## TG 18:1_20:1_22:5

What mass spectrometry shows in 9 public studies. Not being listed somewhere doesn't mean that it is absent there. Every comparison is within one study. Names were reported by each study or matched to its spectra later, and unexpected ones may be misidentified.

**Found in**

- HCT116 spheroids (Homo sapiens): 1 study
- HT-29 spheroids (Homo sapiens): 1 study
- U2OS cells (Homo sapiens): 1 study
- white adipose tissue (Homo sapiens): 1 study
- adrenal gland (Mus musculus): 1 study
- brown adipose tissue (Mus musculus): 1 study
- kidney (Mus musculus): 1 study
- liver (Mus musculus): 1 study
- skeletal muscle (Mus musculus): 1 study
- ear skin (Mus musculus): 1 study
- inguinal adipose tissue (Mus musculus): 1 study
- perigonadal adipose tissue (Mus musculus): 1 study
- heart (Mus musculus): 1 study
- CD8+ T cells (Mus musculus): 1 study
- mPDAC1 cells (Mus musculus): 1 study
- pancreatic tumor cancer cells (Mus musculus): 1 study
- pancreatic cancer cells (Mus musculus): 1 study

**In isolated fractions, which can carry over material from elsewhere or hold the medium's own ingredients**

- heart, mitochondria (Mus musculus): 1 study

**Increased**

- dimerizer (8 h) vs untreated [human U2OS osteosarcoma cells expressing Dmr-PERK]: 1.9-fold (n=3)
- dimerizer (24 h) vs untreated [human U2OS osteosarcoma cells expressing Dmr-PERK]: 3.5-fold (n=3)

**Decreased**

- Spade vs wild type at 8 weeks [ear skin of mice at 8 weeks of age]: 1.8-fold (n=4)
- Spade vs wild type at 10 weeks [ear skin of mice at 10 weeks of age]: 3.4-fold (n=3)
- lipid-depleted vs lipid-replete serum, in RPMI [KrasG12D; Trp53-null mouse pancreatic ductal adenocarcinoma cells (mPDAC1) cultured in RPMI-1640]: 6.5-fold (n=3)
- lipid-depleted vs lipid-replete serum, in TIFM [KrasG12D; Trp53-null mouse pancreatic ductal adenocarcinoma cells (mPDAC1) cultured in TIFM]: 28-fold (n=3)
- lipid-depleted vs lipid-replete serum, in TIFM + arginine [KrasG12D; Trp53-null mouse pancreatic ductal adenocarcinoma cells (mPDAC1) cultured in TIFM supplemented with 1.149 mM arginine]: 6-fold (n=3)
- arginine supplementation (1.149 mM) vs none, in TIFM with lipid-replete serum [KrasG12D; Trp53-null mouse pancreatic ductal adenocarcinoma cells (mPDAC1) cultured in TIFM supplemented with 1.149 mM arginine vs KrasG12D; Trp53-null mouse pancreatic ductal adenocarcinoma cells (mPDAC1) cultured in TIFM]: 1.9-fold (n=3)